Proteins co-purifying with FLAG-tagged FICD from human HEK293T cells co-expressing PLD3

FICD is a Fic-domain adenylyltransferase anchored in the endoplasmic reticulum membrane that attaches AMP to target proteins, best known for regulating the chaperone BiP. The study links FICD to AMPylation of PLD3, a lysosomal 5'-3' exonuclease. HEK293T cells overexpressing PLD3 together with either FLAG-tagged or untagged FICD were lysed and subjected to anti-FLAG pull-down, so proteins enriched with the tagged bait are candidate FICD partners.

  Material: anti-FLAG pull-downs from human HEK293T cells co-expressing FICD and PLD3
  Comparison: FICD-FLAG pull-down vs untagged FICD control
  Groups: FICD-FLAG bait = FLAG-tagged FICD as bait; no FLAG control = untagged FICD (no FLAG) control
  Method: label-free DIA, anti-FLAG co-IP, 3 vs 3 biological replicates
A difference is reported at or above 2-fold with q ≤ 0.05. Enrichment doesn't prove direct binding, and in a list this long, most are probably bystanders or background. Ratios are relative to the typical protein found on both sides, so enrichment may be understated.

Of 1497 proteins tested, 114 were enriched.

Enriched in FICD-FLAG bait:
  FICD, Protein adenylyltransferase FICD: 36x, 3/3 agree, q=8e-07
  DHRS7, Dehydrogenase/reductase SDR family member 7: 17x, 3/3 agree, q=7e-07
  FDFT1, Squalene synthase: 15x, 3/3 agree, q=7e-07
  CLCC1, Chloride channel CLIC-like protein 1: 7.9x, 3/3 agree, q=4e-07
  SPTLC2, Serine palmitoyltransferase 2: 7.7x, 3/3 agree, q=2e-05
  PRXL2A, Peroxiredoxin-like 2A: 7.4x, 2/2 agree, q=2e-05
  TMED5, Transmembrane emp24 domain-containing protein 5: 6.4x, 3/3 agree, q=6e-05
  BANF1, Barrier-to-autointegration factor: 6.3x, 2/2 agree, q=0.04
  PLBD2, Putative phospholipase B-like 2: 5.6x, 3/3 agree, q=0.0006
  ELMOD2, ELMO domain-containing protein 2: 5.2x, 3/3 agree, q=3e-06
  TEX264, Testis-expressed protein 264: 5.1x, 3/3 agree, q=2e-06
  DENND2A, DENN domain-containing protein 2A: 5.1x, 3/3 agree, q=7e-07
  MIA3, Transport and Golgi organization protein 1 homolog: 5x, 3/3 agree, q=1e-06
  RPS15, Small ribosomal subunit protein uS19: 4.9x, 3/3 agree, q=0.0004
  BIRC6, Dual E2 ubiquitin-conjugating enzyme/E3 ubiquitin-protein ligase BIRC6: 4.9x, 3/3 agree, q=4e-05
  CHP1, Calcineurin B homologous protein 1: 4.8x, 3/3 agree, q=2e-05
  PREB, Guanine nucleotide-exchange factor SEC12: 4.7x, 3/3 agree, q=4e-07
  LMAN2, Vesicular integral-membrane protein VIP36: 4.6x, 3/3 agree, q=4e-07
  HMGB2, High mobility group protein B2: 4.5x, 3/3 agree, q=0.0006
  RPL35A, Large ribosomal subunit protein eL33: 4.4x, 3/3 agree, q=0.002
  S100A13, Protein S100-A13: 4.2x, 3/3 agree, q=0.001
  THEM6, Protein THEM6: 3.8x, 3/3 agree, q=4e-06
  BCAP31, B-cell receptor-associated protein 31: 3.7x, 3/3 agree, q=8e-07
  LRRC59, Leucine-rich repeat-containing protein 59: 3.7x, 3/3 agree, q=4e-07
  IMPDH1, Inosine-5'-monophosphate dehydrogenase 1: 3.7x, 3/3 agree, q=8e-06
  ESYT2, Extended synaptotagmin-2: 3.6x, 3/3 agree, q=4e-05
  DHCR24, Delta(24)-sterol reductase: 3.5x, 3/3 agree, q=9e-07
  HSPA5, Endoplasmic reticulum chaperone BiP: 3.5x, 3/3 agree, q=2e-06
  WDHD1, WD repeat and HMG-box DNA-binding protein 1: 3.4x, 3/3 agree, q=9e-07
  CCDC22, Coiled-coil domain-containing protein 22: 3.3x, 2/2 agree, q=0.002
  LPCAT1, Lysophosphatidylcholine acyltransferase 1: 3.3x, 3/3 agree, q=0.009
  ANXA1, Annexin A1: 3.3x, 3/3 agree, q=5e-06
  ENO1, Alpha-enolase: 3.2x, 3/3 agree, q=0.01
  NIBAN2, Protein Niban 2: 3.1x, 2/2 agree, q=0.01
  ERGIC1, Endoplasmic reticulum-Golgi intermediate compartment protein 1: 3.1x, 3/3 agree, q=6e-06
  PLD3, 5'-3' exonuclease PLD3: 3.1x, 3/3 agree, q=4e-07
  PFKP, ATP-dependent 6-phosphofructokinase, platelet type: 3x, 3/3 agree, q=0.05
  RCN2, Reticulocalbin-2: 3x, 3/3 agree, q=0.03
  SCFD1, Sec1 family domain-containing protein 1: 3x, 3/3 agree, q=5e-06
  RAB18, Ras-related protein Rab-18: 2.9x, 3/3 agree, q=2e-05
  TMEM33, Transmembrane protein 33: 2.9x, 3/3 agree, q=0.001
  TMX1, Thioredoxin-related transmembrane protein 1: 2.9x, 3/3 agree, q=3e-06
  LRRC47, Leucine-rich repeat-containing protein 47: 2.9x, 3/3 agree, q=0.01
  RABL3, Rab-like protein 3: 2.8x, 3/3 agree, q=5e-06
  PIGU, GPI-anchor transamidase component PIGU: 2.8x, 3/3 agree, q=0.006
  POF1B, Protein POF1B: 2.8x, 3/3 agree, q=5e-06
  LGALS1, Galectin-1: 2.8x, 3/3 agree, q=0.0009
  SEC61A1, Protein transport protein Sec61 subunit alpha isoform 1: 2.7x, 3/3 agree, q=1e-05
  EEF1B2, Elongation factor 1-beta: 2.7x, 3/3 agree, q=0.02
  RCN1, Reticulocalbin-1: 2.7x, 3/3 agree, q=0.01
  GPX8, Probable glutathione peroxidase 8: 2.7x, 3/3 agree, q=2e-05
  BNIP1, Vesicle transport protein SEC20: 2.7x, 3/3 agree, q=0.0006
  DPYSL3, Dihydropyrimidinase-related protein 3: 2.7x, 2/2 agree, q=0.02
  CYP51A1, Lanosterol 14-alpha demethylase: 2.6x, 3/3 agree, q=1e-05
  DSP, Desmoplakin: 2.6x, 3/3 agree, q=8e-07
  KDSR, 3-ketodihydrosphingosine reductase: 2.6x, 3/3 agree, q=0.01
  ME1, NADP-dependent malic enzyme: 2.6x, 2/2 agree, q=0.03
  NEU2, Sialidase-2: 2.5x, 3/3 agree, q=0.01
  TBL2, Transducin beta-like protein 2: 2.5x, 3/3 agree, q=0.004
  STS, Steryl-sulfatase: 2.5x, 3/3 agree, q=0.0002
  ESYT1, Extended synaptotagmin-1: 2.5x, 3/3 agree, q=8e-06
  IDE, Insulin-degrading enzyme: 2.4x, 3/3 agree, q=0.005
  GFPT1, Glutamine--fructose-6-phosphate aminotransferase [isomerizing] 1: 2.4x, 3/3 agree, q=0.04
  APMAP, Adipocyte plasma membrane-associated protein: 2.4x, 3/3 agree, q=4e-05
  HSPH1, Heat shock protein 105 kDa: 2.4x, 3/3 agree, q=6e-06
  AMPD2, AMP deaminase 2: 2.4x, 3/3 agree, q=0.0003
  PFKFB3, 6-phosphofructo-2-kinase/fructose-2,6-bisphosphatase 3: 2.3x, 3/3 agree, q=0.0001
  NAGK, N-acetyl-D-glucosamine kinase: 2.3x, 3/3 agree, q=0.0002
  TMED2, Transmembrane emp24 domain-containing protein 2: 2.3x, 3/3 agree, q=3e-05
  EPHX1, Epoxide hydrolase 1: 2.3x, 3/3 agree, q=9e-06
  PPIB, Peptidyl-prolyl cis-trans isomerase B: 2.3x, 3/3 agree, q=0.0005
  NSUN5, 28S rRNA (cytosine-C(5))-methyltransferase: 2.3x, 2/2 agree, q=0.009
  IMPA2, Inositol monophosphatase 2: 2.3x, 3/3 agree, q=6e-05
  JUP, Junction plakoglobin: 2.3x, 3/3 agree, q=2e-06
  SYNGR2, Synaptogyrin-2: 2.2x, 3/3 agree, q=6e-05
  CACNA2D3, Voltage-dependent calcium channel subunit alpha-2/delta-3: 2.2x, 2/2 agree, q=0.03
  SGTA, Small glutamine-rich tetratricopeptide repeat-containing protein alpha: 2.2x, 3/3 agree, q=0.008
  CLNS1A, Methylosome subunit pICln: 2.2x, 3/3 agree, q=0.0004
  GMPPB, Mannose-1-phosphate guanylyltransferase catalytic subunit beta: 2.2x, 3/3 agree, q=0.0002
  WDR77, Methylosome protein WDR77: 2.2x, 3/3 agree, q=8e-06
  TMED9, Transmembrane emp24 domain-containing protein 9: 2.2x, 3/3 agree, q=5e-05
  LTA4H, Leukotriene A-4 hydrolase: 2.2x, 3/3 agree, q=0.001
  TTC1, Tetratricopeptide repeat protein 1: 2.2x, 3/3 agree, q=0.003
  PSMC1, 26S proteasome regulatory subunit 4: 2.2x, 3/3 agree, q=0.0005
  A2ML1, Alpha-2-macroglobulin-like protein 1: 2.1x, 3/3 agree, q=0.0003
  SNX2, Sorting nexin-2: 2.1x, 3/3 agree, q=5e-05
  LMAN1, Protein ERGIC-53: 2.1x, 3/3 agree, q=0.0005
  TALDO1, Transaldolase: 2.1x, 3/3 agree, q=0.0006
  GMPPA, Mannose-1-phosphate guanylyltransferase regulatory subunit alpha: 2.1x, 2/2 agree, q=0.02
  NCCRP1, F-box only protein 50: 2.1x, 3/3 agree, q=0.0009
  TAB3, TGF-beta-activated kinase 1 and MAP3K7-binding protein 3: 2.1x, 3/3 agree, q=0.001
  JPT2, Jupiter microtubule associated homolog 2: 2.1x, 3/3 agree, q=0.006
  KRT18, Keratin, type I cytoskeletal 18: 2.1x, 3/3 agree, q=0.02
  SRPRB, Signal recognition particle receptor subunit beta: 2x, 3/3 agree, q=2e-05
  YARS1, Tyrosine--tRNA ligase, cytoplasmic: 2x, 3/3 agree, q=4e-06

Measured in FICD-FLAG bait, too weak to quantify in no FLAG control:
  REEP5, Receptor expression-enhancing protein 5: 3/3 replicates
  SCCPDH, Saccharopine dehydrogenase-like oxidoreductase: 3/3 replicates
  GDE1, Glycerophosphodiester phosphodiesterase 1: 3/3 replicates
  SRPRA, Signal recognition particle receptor subunit alpha: 3/3 replicates
  GPR89A/GPR89B, Golgi pH regulator A: 3/3 replicates
  GHDC, GH3 domain-containing protein: 3/3 replicates
  LSS, Lanosterol synthase: 3/3 replicates
  NCEH1, Neutral cholesterol ester hydrolase 1: 3/3 replicates
  SLC27A3, Long-chain fatty acid transport protein 3: 3/3 replicates
  MYO5A, Unconventional myosin-Va: 3/3 replicates
  TAPT1, Transmembrane anterior posterior transformation protein 1 homolog: 3/3 replicates
  ALG5, Dolichyl-phosphate beta-glucosyltransferase: 3/3 replicates
  LPCAT2, Lysophosphatidylcholine acyltransferase 2: 3/3 replicates
  FLNC, Filamin-C: 3/3 replicates
  VMA12, Vacuolar ATPase assembly protein VMA12: 3/3 replicates
  UGT8, 2-hydroxyacylsphingosine 1-beta-galactosyltransferase: 3/3 replicates
  TMEM126A, Transmembrane protein 126A: 3/3 replicates
  COMT, Catechol O-methyltransferase: 3/3 replicates
  OSBPL8, Oxysterol-binding protein-related protein 8: 3/3 replicates

Besides the bait itself, the enriched proteins are largely residents of the endoplasmic reticulum membrane, among them sterol synthesis enzymes (squalene synthase, lanosterol synthase, DHCR24), serine palmitoyltransferase and ER-to-Golgi export factors such as MIA3, SEC12 (PREB) and TMED cargo receptors. This matches FICD's location in the endoplasmic reticulum, though in detergent pull-downs co-enrichment of neighbouring membrane proteins does not by itself show direct binding.